## EDNRB Endothelin receptor type B, Homo sapiens

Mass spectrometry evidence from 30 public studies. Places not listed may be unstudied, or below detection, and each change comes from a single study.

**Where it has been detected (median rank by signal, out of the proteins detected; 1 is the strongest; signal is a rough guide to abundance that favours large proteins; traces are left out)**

• urine | #460 of 2200 (3 studies, 410 to 890)
• melanoma cells | #1200 of 7400 (1 study)
• prefrontal cortex | #570 of 1500 (1 study)
• liver endothelial cells | #1600 of 8400 (1 study)
• lung endothelial cells | #1700 of 8500 (1 study)
• blood outgrowth endothelial cells | #2000 of 8300 (1 study)
• LGG275 astrocytoma cells | #1800 of 5300 (1 study)
• kidney endothelial cells | #2400 of 8500 (1 study)
• brain endothelial cells | #2600 of 8500 (1 study)
• liver sinusoidal endothelial cells | #2700 of 6800 (1 study)
• tumor interstitial fluid | #1500 of 2200 (1 study)
• cardiac endothelial cells | #3100 of 8400 (1 study)
• cortical organoids | #2400 of 4900 (1 study)
• brainstem | #2200 of 4000 (1 study)
• differentiated neural progenitor cells | #2700 of 5900 (1 study)
• K029A cells | #3400 of 6600 (1 study)
• iPSC-derived astrocytes | #3700 of 6000 (2 studies, 3000 to 4400)
• induced pluripotent stem cells | #4200 of 7000 (2 studies, 3100 to 5200)
• white matter | #4500 of 6900 (1 study)
• MEL202 R625G-DEG cells | #5100 of 7900 (1 study)
• JJN-3 cells | #5300 of 8400 (1 study)
• lentoid bodies | #5500 of 8700 (1 study)
• iPSC-derived neural cells | #5400 of 8300 (1 study)

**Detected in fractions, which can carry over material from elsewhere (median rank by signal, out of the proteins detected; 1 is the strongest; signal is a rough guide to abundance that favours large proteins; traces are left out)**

• plasma cells, cell surface | #470 of 3500 (1 study)
• spinal cord, synaptoneurosomes | #1400 of 5500 (1 study)

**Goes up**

• Ngn2-induced neurons (18 days) vs hiPSCs, in human hiPSC-derived Ngn2-induced neurons vs human hiPSCs: 17x (n=2)
• pitavastatin (24 h) vs DMSO, in BRAF-inhibitor resistant cells, in human K029A melanoma cells: 1.8x (n=3)
• day 3 vs day 0 of neuronal induction, 2D culture, in human ReNcell neural stem cells differentiated into neurons: 2x (n=2)
• day 8 vs day 0 of neuronal induction, 2D culture, in human ReNcell neural stem cells differentiated into neurons: 1.7x (n=2)
• day 3 vs day 0 of neuronal induction, 3D culture, in human ReNcell neural stem cells differentiated into neurons: 1.6x (n=2)
• day 8 vs day 0 of neuronal induction, 3D culture, in human ReNcell neural stem cells differentiated into neurons: 1.5x (n=2)
• 10 µM TCBPA vs DMSO (8 days), in in vitro differentiated human SGBS adipocytes: quantified only in TCBPA 10 µM 8d (n=4)
• 10 µM TCBPS vs DMSO (8 days), in in vitro differentiated human SGBS adipocytes: quantified only in TCBPS 10 µM 8d (n=4)

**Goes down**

• term vs second trimester gestation, in extracellular vesicles isolated from human amniotic fluid: 1.8x (n=6)
• 120 days of differentiation vs undifferentiated stem cells, in human neocortex-derived neuroepithelial stem cell cultures: 4.7x (n=2)
• induced hepatocytes vs iPSCs, both control, in induced hepatocytes differentiated from human iPSCs in culture vs human induced pluripotent stem cells: quantified only in iPSC control (n=5)
• day 3 of neuronal differentiation vs undifferentiated iPSCs, in human KOLF2.1J iPSCs differentiated into neurons in culture: quantified only in day 0 (n=5)
• chronic BRAF-inhibitor resistant vs parental, both DMSO-treated, in human K029A melanoma cells: 6.6x (n=3)
• pitavastatin plus GGPP vs pitavastatin alone, in BRAF-inhibitor resistant cells, in human K029A melanoma cells: 1.8x (n=3)

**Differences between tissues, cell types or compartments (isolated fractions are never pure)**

• CD44-negative GLAST-negative oligodendrocyte-like cells vs CD44-positive GLAST-positive astrocyte-like cells, in sorted cells of the IDH1-mutant astrocytoma-derived line LGG275 after growth factor withdrawal: 7.8x lower (n=3)